Title: PE O-18:2_24:5

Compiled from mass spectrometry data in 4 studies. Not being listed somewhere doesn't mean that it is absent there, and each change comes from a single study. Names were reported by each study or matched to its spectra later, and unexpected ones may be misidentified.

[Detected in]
- PANC-1 cells (Homo sapiens)  2 studies
- MIA PaCa-2 cells (Homo sapiens)  1 study
- testis (Mus musculus)  1 study

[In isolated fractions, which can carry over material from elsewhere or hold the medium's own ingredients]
- SK-MEL-28 cells, extracellular vesicles (Homo sapiens)  1 study

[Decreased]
- human Panc1 pancreatic ductal adenocarcinoma cells; gemcitabine-resistant vs control: 1.9x (n=3)